## TG 20:5_36:2

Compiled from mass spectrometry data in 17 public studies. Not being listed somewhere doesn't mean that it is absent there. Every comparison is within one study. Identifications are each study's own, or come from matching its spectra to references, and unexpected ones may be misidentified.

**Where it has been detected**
* blood plasma (Homo sapiens) | 4 studies
* liver (Mus musculus) | 2 studies
* blood plasma (Mus musculus) | 2 studies
* blood serum (Homo sapiens) | 1 study
* umbilical cord blood plasma (Homo sapiens) | 1 study
* MCF-7 cells (Homo sapiens) | 1 study
* T-47D cells (Homo sapiens) | 1 study
* feces (Homo sapiens) | 1 study
* A549 cells (Homo sapiens) | 1 study
* bone marrow-derived macrophages (Mus musculus) | 1 study
* liver tumor (Mus musculus) | 1 study
* white adipose tissue (Myotis lucifugus) | 1 study
* liver (Rattus norvegicus) | 1 study

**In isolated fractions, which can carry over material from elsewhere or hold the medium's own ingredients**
* SH-SY5Y cells, endolysosomes (Homo sapiens) | 1 study

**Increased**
* LCT-MCT ketogenic diet vs control diet — plasma of mice bearing A375 human melanoma xenografts — 1.8x (n=10)
* long-chain triglyceride ketogenic diet vs control diet — plasma of mice bearing WM3000 human melanoma xenografts — 3.5x (n=12)
* LCT-MCT ketogenic diet vs control diet — plasma of mice bearing WM3000 human melanoma xenografts — 4.5x (n=12)
* long-chain triglyceride ketogenic diet vs control diet — plasma of mice bearing WM3311 human melanoma xenografts — 2.2x (n=10); this study has 3 more such comparisons
* streptozotocin-induced diabetes (16 weeks) vs non-diabetic vehicle — blood plasma of adult male FVB/NJ mice — 1.6x (n=6)
* TLR3 ligand (48 h) vs untreated — bone marrow-derived macrophages from male C57BL/6J mice — 1.5x (n=4)
* TLR4 ligand (48 h) vs untreated — bone marrow-derived macrophages from male C57BL/6J mice — 2.5x (n=4)
* TLR3 ligand (48 h) vs no ligand, both preloaded with acetylated LDL — bone marrow-derived macrophages from male C57BL/6J mice — 3x (n=4)
* TLR4 ligand (48 h) vs no ligand, both preloaded with acetylated LDL — bone marrow-derived macrophages from male C57BL/6J mice — 7.2x (n=4)
* TLR7 ligand (48 h) vs no ligand, both preloaded with acetylated LDL — bone marrow-derived macrophages from male C57BL/6J mice — 3.6x (n=4)
* TLR3 ligand (48 h) vs untreated — bone marrow-derived macrophages differentiated in culture from C57BL/6J mice — 2.3x (n=4)
* TLR4 ligand (48 h) vs untreated — bone marrow-derived macrophages differentiated in culture from C57BL/6J mice — 1.7x (n=4)
* TLR2 ligand (48 h) vs untreated — bone marrow-derived macrophages from C57BL/6J mice — 1.8x (n=4)
* TLR3 ligand (48 h) vs untreated — bone marrow-derived macrophages from C57BL/6J mice — 12x (n=4)
* TLR4 ligand (48 h) vs untreated — bone marrow-derived macrophages from C57BL/6J mice — 12x (n=4)
* TLR7 ligand (48 h) vs untreated — bone marrow-derived macrophages from C57BL/6J mice — 6.1x (n=4); this study has 2 more such comparisons
* TLR4 ligand plus interferon-gamma vs untreated, in IFNAR knockout cells — bone marrow-derived macrophages from C57BL/6J mice, IFNAR knockout — 2.2x (n=4)
* high fat diet vs control diet, both PBS injected — liver of adult male C57BL/6N mice — 5.9x (n=4)
* chronic 10% CCl4 vs olive oil control — liver of adult male mice — 1.5x (n=6)
* giredestrant (1 nM, 7 days) vs DMSO — human MCF-7 breast cancer cells — 2.4x (n=4)
* palbociclib (200 nM, 7 days) vs DMSO — human MCF-7 breast cancer cells — 1.5x (n=4)
* giredestrant plus palbociclib (7 days) vs DMSO — human MCF-7 breast cancer cells — 4.9x (n=4)

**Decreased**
* TLR2 ligand (48 h) vs untreated — bone marrow-derived macrophages from male C57BL/6J mice — 1.7x (n=4)
* TLR9 ligand (48 h) vs untreated — bone marrow-derived macrophages from male C57BL/6J mice — quantified only in untreated (n=4)
* TLR9 ligand (48 h) vs no ligand, both preloaded with acetylated LDL — bone marrow-derived macrophages from male C57BL/6J mice — 1.9x (n=4)
* TLR3 ligand (24 h) vs untreated — bone marrow-derived macrophages differentiated in culture from C57BL/6J mice — 1.8x (n=4)
* TLR4 ligand (24 h) vs untreated — bone marrow-derived macrophages differentiated in culture from C57BL/6J mice — 1.5x (n=4)
* TLR7 ligand (24 h) vs untreated — bone marrow-derived macrophages differentiated in culture from C57BL/6J mice — 1.9x (n=4)
* TLR9 ligand (24 h) vs untreated — bone marrow-derived macrophages differentiated in culture from C57BL/6J mice — 2.4x (n=4)
* interferon-gamma vs untreated — bone marrow-derived macrophages from C57BL/6J mice, wild-type — 1.5x (n=4)
* interferon-gamma vs untreated, in IFNAR knockout cells — bone marrow-derived macrophages from C57BL/6J mice, IFNAR knockout — 1.8x (n=4)
* TLR3 ligand vs untreated, in IFNAR knockout cells — bone marrow-derived macrophages from C57BL/6J mice, IFNAR knockout — 1.6x (n=4)
* TLR4 ligand vs untreated, in IFNAR knockout cells — bone marrow-derived macrophages from C57BL/6J mice, IFNAR knockout — quantified only in untreated (n=4)